== TIP1-2 Aquaporin TIP1-2, Arabidopsis thaliana [Q41963] ==

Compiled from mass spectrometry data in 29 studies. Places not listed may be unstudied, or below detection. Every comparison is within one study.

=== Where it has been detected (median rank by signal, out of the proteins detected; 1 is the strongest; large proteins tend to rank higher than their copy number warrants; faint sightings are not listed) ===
- shoot; #83 of 6000 (3 studies, 40 to 93)
- root; #150 of 6600 (5 studies, 22 to 830)
- seedling; #360 of 4200 (10 studies, middle half 170 to 1100)
- leaf; #310 of 2700 (8 studies, middle half 210 to 590)
- whole plant; #480 of 4600 (2 studies, 130 to 830)
- rosette; #490 of 3800 (3 studies, 200 to 490)
- leaf trichomes; #260 of 940 (1 study)
- seedling (Arabidopsis thaliana with Actinacidiphila cocklensis); #1100 of 2400 (1 study)
- seedling (Arabidopsis thaliana with Actinacidiphila bryophytorum); #1200 of 2400 (1 study)

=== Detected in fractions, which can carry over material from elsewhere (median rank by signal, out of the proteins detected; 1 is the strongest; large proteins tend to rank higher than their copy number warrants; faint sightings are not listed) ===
- hypocotyl, membranes; #76 of 910 (1 study)
- shoot, thylakoids; #200 of 2600 (1 study)
- inflorescence, nuclei-enriched extract; #320 of 3200 (1 study)

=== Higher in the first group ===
- iron deficiency vs control [rosette leaves of hydroponically grown Arabidopsis thaliana Col-0 plants]: 2× (n=4)
- simultaneous copper and iron deficiency vs control [rosette leaves of hydroponically grown Arabidopsis thaliana Col-0 plants]: 1.6× (n=4)
- 8 h high light vs normal light [leaves of 5-week-old Arabidopsis thaliana Col-0 plants]: 2.3× (n=4)
- 8 h high light vs normal light, in deg1 mutant [leaves of 5-week-old Arabidopsis thaliana Col-0 plants]: 2.4× (n=4)
- 10 mM KNO3 vs 1 mM KNO3, in Col-0 wild type [roots of 11-day-old Arabidopsis thaliana seedlings]: 1.7× (n=4)
- 10 mM KNO3 vs 1 mM KNO3, in anac mutant [roots of 11-day-old Arabidopsis thaliana seedlings]: 2× (n=3)
- carbon starvation vs control with carbon [Arabidopsis thaliana Col-0 plants]: 2.1× (n=4)
- carbon starvation vs control with carbon, in atg5 knockout [Arabidopsis thaliana plants]: 1.6× (n=4)

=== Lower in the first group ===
- proUBQ10::sfGFP-MfnG (OMY-producing) vs wild type [roots of 14-day-old Arabidopsis thaliana seedlings grown on MS Gelzan plates]: 1.9× (n=3)
- nitrogen starvation vs control with nitrogen, in atg7 knockout [Arabidopsis thaliana plants]: 1.6× (n=4)

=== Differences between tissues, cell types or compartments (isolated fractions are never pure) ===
- purified trichomes vs trichome-depleted leaf [Arabidopsis thaliana]: 5.3× lower (n=4)